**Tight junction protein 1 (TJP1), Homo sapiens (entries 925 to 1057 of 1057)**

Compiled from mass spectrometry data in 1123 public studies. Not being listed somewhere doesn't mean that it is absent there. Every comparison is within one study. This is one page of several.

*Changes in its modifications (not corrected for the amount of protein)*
  S1617 phosphorylation (Q07157): kinase-dead DYRK1A(K188R)-SFB vs wild-type DYRK1A-SFB overexpression, in human RPE-1 retinal pigment epithelial cells: 2.8× lower (n=4)
  S1617 phosphorylation (Q07157): 2 µM rosiglitazone vs solvent control, in differentiated human SGBS adipocytes at day 12: 2.7× lower (n=4)
  S1617 phosphorylation (Q07157): differentiated adipocytes (solvent) vs preadipocytes, in differentiated human SGBS adipocytes at day 12 vs human SGBS preadipocytes: 1.7× lower (n=4)
  S1617 phosphorylation (Q07157): LB-100 (4 µM, 12 h) vs untreated, in human SW-480 colorectal adenocarcinoma cells: 1.8× higher (n=4)
  S1617 phosphorylation (Q07157): trametinib (1 µM, 2 h) vs DMSO, in human WM239a melanoma cells stably expressing BRAF V600E: 2.3× lower (n=4)
  S166 phosphorylation (Q07157): MRTX1257 (72 h) vs DMSO, in human SW837 colorectal cancer cells: 2.7× higher (n=4)
  S166 and/or S168 phosphorylation (Q07157): CT45 siRNA vs control siRNA, untreated, in human 59M ovarian cancer cells: 2.9× higher (n=4)
  S168 phosphorylation (Q07157): Prostetin (250 nM, 1 h) vs DMSO, both stimulated with bFGF, in human D425 medulloblastoma cells: 1.3× higher (n=3)
  S175 phosphorylation (Q07157): CT45 siRNA vs control siRNA, carboplatin, in human 59M ovarian cancer cells: 2.1× higher (n=4)
  S175 phosphorylation (Q07157): 10% serum (10 min) vs untreated, in human cardiac myocytes (HCM) in culture: 2.1× lower (n=4)
  S178 phosphorylation (Q07157): CT45 siRNA vs control siRNA, carboplatin, in human 59M ovarian cancer cells: 2.5× higher (n=4)
  S178 phosphorylation (Q07157): 10% serum (10 min) vs untreated, in human cardiac myocytes (HCM) in culture: 1.9× lower (n=4)
  S178 phosphorylation (Q07157): 8 days vs 0 min of differentiation, in human pluripotent stem cells differentiating into cerebral organoids: 1.4× lower (n=4)
  S178 phosphorylation (Q07157): hypertonic shock for 5 min vs untreated control, in human WTC11 induced pluripotent stem cells in pluripotency medium: 11× higher (n=4)
  S179 phosphorylation (Q07157): CT45 siRNA vs control siRNA, carboplatin, in human 59M ovarian cancer cells: 2.9× higher (n=4)
  S179 phosphorylation (Q07157): 10% serum (10 min) vs untreated, in human HaCaT cells: 13× lower (n=4)
  S179 phosphorylation (Q07157): MRTX1257 (24 h) vs DMSO, in human SW837 colorectal cancer cells: 1.3× higher (n=4)
  S179 phosphorylation (Q07157): MRTX1257 (72 h) vs DMSO, in human SW837 colorectal cancer cells: 1.9× higher (n=4)
  S212 phosphorylation (Q07157): HBSS starvation (1 h) vs fed DMEM, in human A549 cells: 2.5× higher (n=6)
  S212 phosphorylation (Q07157): 10% serum (10 min) vs untreated, in human BT-474 cells: 3.4× lower (n=4)
  S212 phosphorylation (Q07157): 10% serum (10 min) vs untreated, in human DLD-1 cells: 1.7× lower (n=4)
  S212 phosphorylation (Q07157): 10% serum (10 min) vs untreated, in human ML-1 cells: 1.6× lower (n=4)
  S212 phosphorylation (Q07157): USP7 inhibitor (4 h) vs untreated, in human retinal pigment epithelial cells: 1.3× higher (n=2)
  S212 phosphorylation (Q07157): okadaic acid vs untreated, in human retinal pigment epithelial cells: 1.5× higher (n=3)
  S212 phosphorylation (Q07157): kinase-dead DYRK1A(K188R)-SFB vs wild-type DYRK1A-SFB overexpression, in human RPE-1 retinal pigment epithelial cells: 1.4× lower (n=4)
  S212 phosphorylation (Q07157): LB-100 (4 µM, 12 h) vs untreated, in human SW-480 colorectal adenocarcinoma cells: 1.7× higher (n=4)
  S275 phosphorylation (Q07157): LB-100 (4 µM, 12 h) vs untreated, in human SW-480 colorectal adenocarcinoma cells: 2.1× lower (n=4)
  S277 phosphorylation (Q07157): RICTOR shRNA vs scrambled shRNA, both after ionizing irradiation, in human ACHN kidney cancer cells with RICTOR shRNA vs human ACHN kidney cancer cells with scrambled shRNA: 20× higher (n=4)
  S277 phosphorylation (Q07157): Salmonella infection (30 min) vs uninfected, in human HCT116 cells: 1.5× higher (n=3)
  S277 phosphorylation (Q07157): GLP-1 (100 nM) vs buffer with 10 mM glucose, in human pancreatic islets from an organ donor: 4.2× higher (n=4)
  S284 phosphorylation (Q07157): cisplatin for 24 h vs untreated, V5 control cells, in human OVCAR5 ovarian cancer cells: 3.8× higher (n=4)
  S284 phosphorylation (Q07157): LB-100 (4 µM, 12 h) vs untreated, in human SW-480 colorectal adenocarcinoma cells: 1.6× lower (n=4)
  S294 phosphorylation (Q07157): cisplatin for 24 h vs untreated, V5-CT45 cells, in human OVCAR5 ovarian cancer cells: quantified only in CT45 cisplatin 24h (n=4)
  S297 phosphorylation (Q07157): cisplatin for 24 h vs untreated, V5 control cells, in human OVCAR5 ovarian cancer cells: 2.2× higher (n=4)
  S297 phosphorylation (Q07157): LB-100 (4 µM, 12 h) vs untreated, in human SW-480 colorectal adenocarcinoma cells: 2.1× lower (n=4)
  S297 phosphorylation (Q07157): ETC-159 (56 h) vs vehicle, in orthotopic xenograft tumours of human HPAF-II pancreatic cancer cells in NSG mice: 2.1× higher (n=5)
  S300 phosphorylation (Q07157): LB-100 (4 µM, 12 h) vs untreated, in human SW-480 colorectal adenocarcinoma cells: 2.1× lower (n=4)
  S313 phosphorylation (Q07157): MRTX1257 (72 h) vs DMSO, in human SW837 colorectal cancer cells: 4.2× higher (n=4)
  S315 phosphorylation (Q07157): MRTX1257 (24 h) vs DMSO, in human SW837 colorectal cancer cells: 3.1× higher (n=4)
  S329 phosphorylation (Q07157): 10% serum (10 min) vs untreated, in human HaCaT cells: 1.6× lower (n=4)
  S329 phosphorylation (Q07157): cisplatin for 24 h vs untreated, V5 control cells, in human OVCAR5 ovarian cancer cells: 2.7× higher (n=4)
  S329 phosphorylation (Q07157): cisplatin for 24 h vs untreated, V5-CT45 cells, in human OVCAR5 ovarian cancer cells: 4.1× higher (n=4)
  S329 phosphorylation (Q07157): DYRK1B-SFB overexpression (doxycycline, 36 h) vs DYRK1B control line, in human RPE1 epithelial cells: 1.4× higher (n=2)
  S337 phosphorylation (Q07157): 10% serum (10 min) vs untreated, in human HaCaT cells: 6.3× higher (n=4)
  S337 phosphorylation (Q07157): cisplatin for 24 h vs untreated, V5-CT45 cells, in human OVCAR5 ovarian cancer cells: 4.2× higher (n=4)
  S337 phosphorylation (Q07157): DYRK1B-SFB overexpression (doxycycline, 36 h) vs DYRK1B control line, in human RPE1 epithelial cells: 1.4× higher (n=2)
  S353 phosphorylation (Q07157): Salmonella infection (30 min) vs uninfected, in human HCT116 cells: 2.9× lower (n=3)
  S353 phosphorylation (Q07157): LB-100 (4 µM, 12 h) vs untreated, in human SW-480 colorectal adenocarcinoma cells: 1.5× higher (n=4)
  S402 phosphorylation (Q07157): 10% serum (10 min) vs untreated, in human DLD-1 cells: 2.3× higher (n=4)
  S402 phosphorylation (Q07157): 10% serum (10 min) vs untreated, in human HaCaT cells: 1.9× higher (n=4)
  S402 phosphorylation (Q07157): Salmonella infection (30 min) vs uninfected, in human HCT116 cells: 2.8× higher (n=3)
  S402 phosphorylation (Q07157): Salmonella infection (2 h) vs uninfected, in human HCT116 cells: 2.2× higher (n=3)
  S402 phosphorylation (Q07157): 10% serum (10 min) vs untreated, in human HepG2 cells: 1.6× higher (n=4)
  S402 phosphorylation (Q07157): LB-100 (4 µM, 12 h) vs untreated, in human SW-480 colorectal adenocarcinoma cells: 3.4× higher (n=4)
  S53 phosphorylation (Q07157): 10% serum (10 min) vs untreated, in human DLD-1 cells: 10× lower (n=4)
  S617 phosphorylation (Q07157): hypoxia and glucose deprivation vs normoxia and glucose-replete, in human 5637 bladder cancer cells: 1.7× higher (n=3)
  S617 phosphorylation (Q07157): SARS-CoV-2 infection (24 h) vs mock, in human A549-ACE2 cells: 2.3× higher (n=3)
  S617 phosphorylation (Q07157): CRP-XL (10 µg/ml, 5 min) vs resting, in washed blood platelets from healthy adult volunteers: 1.8× lower (n=5)
  S617 phosphorylation (Q07157): VEGFA (5 min) vs untreated, in human coronary artery endothelial cells in culture: 2× lower (n=4)
  S617 phosphorylation (Q07157): calcium ionophore-derived EVs (30 min) vs PBS, in human HMEC-1 microvascular endothelial cells: 1.6× lower (n=3)
  S617 phosphorylation (Q07157): long-term oestrogen deprivation (LTED) vs estradiol-supplemented wild type, in human MCF7 breast cancer cells: 2.9× lower (n=3)
  S617 phosphorylation (Q07157): 10% serum (10 min) vs untreated, in human ML-1 cells: 1.7× lower (n=4)
  S617 phosphorylation (Q07157): brigatinib (2.5 µM, 24 h) vs untreated, in human OVCAR-8 ovarian cancer cells: 1.6× lower (n=3)
  S617 phosphorylation (Q07157): okadaic acid vs untreated, in human retinal pigment epithelial cells: 1.4× lower (n=3)
  S617 phosphorylation (Q07157): 2 µM rosiglitazone vs solvent control, in differentiated human SGBS adipocytes at day 12: 2.7× lower (n=4)
  S617 phosphorylation (Q07157): MRTX1257 (72 h) vs DMSO, in human SW837 colorectal cancer cells: 1.3× lower (n=4)
  S617 phosphorylation (Q07157): 10 µM ALGERNON (72 h) vs untreated, in human U251 glioblastoma cells: 1.6× lower (n=4)
  S899 phosphorylation (Q07157): hypoxia and glucose deprivation vs normoxia and glucose-replete, in human 5637 bladder cancer cells: 2.8× lower (n=3)
  S899 phosphorylation (Q07157): 10% serum (10 min) vs untreated, in human BT-474 cells: 1.6× higher (n=4)
  S899 phosphorylation (Q07157): 10% serum (10 min) vs untreated, in human cardiac myocytes (HCM) in culture: 5.3× higher (n=4)
  S899 phosphorylation (Q07157): 10% serum (10 min) vs untreated, in human DLD-1 cells: 2.4× higher (n=4)
  S899 phosphorylation (Q07157): 10% serum (10 min) vs untreated, in human HaCaT cells: 1.7× higher (n=4)
  S899 phosphorylation (Q07157): 10% serum (10 min) vs untreated, in human ML-1 cells: 1.8× higher (n=4)
  S899 phosphorylation (Q07157): cisplatin for 24 h vs untreated, V5 control cells, in human OVCAR5 ovarian cancer cells: 1.7× higher (n=4)
  S899 phosphorylation (Q07157): cisplatin for 24 h vs untreated, V5-CT45 cells, in human OVCAR5 ovarian cancer cells: 3.3× higher (n=4)
  S899 phosphorylation (Q07157): 2 µM rosiglitazone vs solvent control, in differentiated human SGBS adipocytes at day 12: quantified only in solvent (n=4)
  S912 phosphorylation (Q07157): hypoxia and glucose deprivation vs normoxia and glucose-replete, in human 5637 bladder cancer cells: 1.8× lower (n=3)
  S912 phosphorylation (Q07157): MRTX1257 (72 h) vs DMSO, in human NCI-H358 lung cancer cells: 1.4× higher (n=4)
  S912 phosphorylation (Q07157): 10% serum (10 min) vs untreated, in human HaCaT cells: 1.5× lower (n=4)
  S912 phosphorylation (Q07157): vvDD-IL2 vaccinia virus infection vs mock, in human PANC-1 pancreatic carcinoma cells: 1.5× lower (n=4)
  S912 phosphorylation (Q07157): okadaic acid vs untreated, in human retinal pigment epithelial cells: 1.6× higher (n=3)
  S912 phosphorylation (Q07157): 2 µM rosiglitazone vs solvent control, in differentiated human SGBS adipocytes at day 12: 2.1× lower (n=4)
  S912 phosphorylation (Q07157): differentiated adipocytes (solvent) vs preadipocytes, in differentiated human SGBS adipocytes at day 12 vs human SGBS preadipocytes: 1.6× lower (n=4)
  S912 phosphorylation (Q07157): 4 days vs 0 min of differentiation, in human pluripotent stem cells differentiating into cerebral organoids: 1.3× lower (n=4)
  S926 phosphorylation (Q07157): 2 µM rosiglitazone vs solvent control, in differentiated human SGBS adipocytes at day 12: 2.6× lower (n=4)
  S927 phosphorylation (Q07157): MRTX1257 (24 h) vs DMSO, in human SW837 colorectal cancer cells: 1.4× higher (n=4)
  S933 phosphorylation (Q07157): cisplatin for 24 h vs untreated, V5 control cells, in human OVCAR5 ovarian cancer cells: 2.1× higher (n=4)
  S933 phosphorylation (Q07157): cisplatin for 24 h vs untreated, V5-CT45 cells, in human OVCAR5 ovarian cancer cells: 2.5× higher (n=4)
  S968 phosphorylation (Q07157): 10% serum (10 min) vs untreated, in human cardiac myocytes (HCM) in culture: 1.8× lower (n=4)
  S968 phosphorylation (Q07157): cisplatin for 24 h vs untreated, V5-CT45 cells, in human OVCAR5 ovarian cancer cells: 2.3× lower (n=4)
  S968 phosphorylation (Q07157): DYRK1B-SFB overexpression (doxycycline, 36 h) vs DYRK1B control line, in human RPE1 epithelial cells: 1.7× higher (n=2)
  S968 phosphorylation (Q07157): DYRK1A(WT)-SFB overexpression vs parental, in human RPE-1 retinal pigment epithelial cells: 2.2× higher (n=4)
  S968 phosphorylation (Q07157): kinase-dead DYRK1A(K188R)-SFB vs wild-type DYRK1A-SFB overexpression, in human RPE-1 retinal pigment epithelial cells: 2.2× lower (n=4)
  S992 phosphorylation (Q07157): okadaic acid vs untreated, in human retinal pigment epithelial cells: 2× higher (n=3)
  S995 phosphorylation (Q07157): 10% serum (10 min) vs untreated, in human ML-1 cells: 5.3× higher (n=4)
  T1167 phosphorylation (Q07157): Prostetin (250 nM, 1 h) vs DMSO, both stimulated with bFGF, in human D425 medulloblastoma cells: 1.6× lower (n=3)
  T1167 phosphorylation (Q07157): 10% serum (10 min) vs untreated, in human HaCaT cells: 2.3× higher (n=4)
  T1167 phosphorylation (Q07157): 2 µM rosiglitazone vs solvent control, in differentiated human SGBS adipocytes at day 12: 3.1× lower (n=4)
  T1167 phosphorylation (Q07157): 4 days vs 0 min of differentiation, in human pluripotent stem cells differentiating into cerebral organoids: 2× lower (n=4)
  T1167 phosphorylation (Q07157): 8 days vs 0 min of differentiation, in human pluripotent stem cells differentiating into cerebral organoids: 1.9× lower (n=4)
  T1281 phosphorylation (Q07157): USP7 inhibitor (2 h) vs untreated, in human retinal pigment epithelial cells: 1.4× higher (n=3)
  T1281 phosphorylation (Q07157): USP7 inhibitor (4 h) vs untreated, in human retinal pigment epithelial cells: 2.2× higher (n=2)
  T1281 phosphorylation (Q07157): okadaic acid vs untreated, in human retinal pigment epithelial cells: 3.6× higher (n=3)
  T1425 phosphorylation (Q07157): semaglutide (100 nM) vs buffer with 10 mM glucose, in human pancreatic islets from an organ donor: 9.4× lower (n=4)
  T1567 phosphorylation (Q07157): Salmonella infection (30 min) vs uninfected, in human HCT116 cells: 2.9× higher (n=3)
  T1567 phosphorylation (Q07157): Salmonella infection (2 h) vs uninfected, in human HCT116 cells: 2.6× higher (n=3)
  T1567 phosphorylation (Q07157): 10% serum (10 min) vs untreated, in human ML-1 cells: 2× lower (n=4)
  T1567 and/or S1570 phosphorylation (Q07157): LB-100 (4 µM, 12 h) vs untreated, in human SW-480 colorectal adenocarcinoma cells: quantified only in LB-100 (n=4)
  T354 phosphorylation (Q07157): MRTX1257 (24 h) vs DMSO, in human NCI-H358 lung cancer cells: 1.8× lower (n=4)
  T354 phosphorylation (Q07157): 10% serum (10 min) vs untreated, in human HaCaT cells: 39× lower (n=4)
  T354 phosphorylation (Q07157): Salmonella infection (30 min) vs uninfected, in human HCT116 cells: 3× lower (n=3)
  T354 phosphorylation (Q07157): Salmonella infection (2 h) vs uninfected, in human HCT116 cells: 2.5× lower (n=3)
  T354 phosphorylation (Q07157): MRTX1257 (24 h) vs DMSO, in human MIA PaCa-2 pancreatic cancer cells: 2.9× lower (n=4)
  T354 phosphorylation (Q07157): 10% serum (10 min) vs untreated, in human ML-1 cells: 2× lower (n=4)
  T354 phosphorylation (Q07157): vvDD-IL2 vaccinia virus infection vs mock, in human PANC-1 pancreatic carcinoma cells: 1.6× lower (n=4)
  T354 phosphorylation (Q07157): 4 days vs 0 min of differentiation, in human pluripotent stem cells differentiating into cerebral organoids: 1.7× lower (n=4)
  T354 phosphorylation (Q07157): 8 days vs 0 min of differentiation, in human pluripotent stem cells differentiating into cerebral organoids: 1.7× lower (n=4)
  T354 phosphorylation (Q07157): LB-100 (4 µM, 12 h) vs untreated, in human SW-480 colorectal adenocarcinoma cells: 2.9× higher (n=4)
  T354 phosphorylation (Q07157): 10 µM ALGERNON (72 h) vs untreated, in human U251 glioblastoma cells: 1.6× higher (n=4)
  T363 phosphorylation (Q07157): vvDD-IL2 vaccinia virus infection vs mock, in human PANC-1 pancreatic carcinoma cells: 1.7× lower (n=4)
  T363 phosphorylation (Q07157): 4 days vs 0 min of differentiation, in human pluripotent stem cells differentiating into cerebral organoids: 1.5× lower (n=4)
  T363 phosphorylation (Q07157): 8 days vs 0 min of differentiation, in human pluripotent stem cells differentiating into cerebral organoids: 1.8× lower (n=4)
  T379 phosphorylation (Q07157): cisplatin for 24 h vs untreated, V5 control cells, in human OVCAR5 ovarian cancer cells: quantified only in V5 untreated (n=4)
  T589 phosphorylation (Q07157): Prostetin (250 nM, 1 h) vs DMSO, both stimulated with bFGF, in human D425 medulloblastoma cells: 1.8× lower (n=3)
  T589 phosphorylation (Q07157): 4 days vs 0 min of differentiation, in human pluripotent stem cells differentiating into cerebral organoids: 1.7× lower (n=4)
  T589 phosphorylation (Q07157): 8 days vs 0 min of differentiation, in human pluripotent stem cells differentiating into cerebral organoids: 1.6× lower (n=4)
  Y1045 phosphorylation (Q07157): imatinib vs untreated in K562, in human K562 chronic myeloid leukemia cells and their imatinib-resistant derivative ImR: 2.1× higher (n=4)
  Y1195 phosphorylation (Q07157): 10% serum (10 min) vs untreated, in human ML-1 cells: 5.5× higher (n=4)
  Y1524 phosphorylation (Q07157): imatinib vs untreated in K562, in human K562 chronic myeloid leukemia cells and their imatinib-resistant derivative ImR: 2.7× lower (n=4)
  Y588 phosphorylation (Q07157): imatinib vs untreated in K562, in human K562 chronic myeloid leukemia cells and their imatinib-resistant derivative ImR: 2.5× lower (n=4)
  Y898 phosphorylation (Q07157): 10% serum (10 min) vs untreated, in human cardiac myocytes (HCM) in culture: 4.4× higher (n=4)
  Y898 phosphorylation (Q07157): 10% serum (10 min) vs untreated, in human DLD-1 cells: 11× higher (n=4)
  Y898 phosphorylation (Q07157): 10% serum (10 min) vs untreated, in human ML-1 cells: 72× higher (n=4)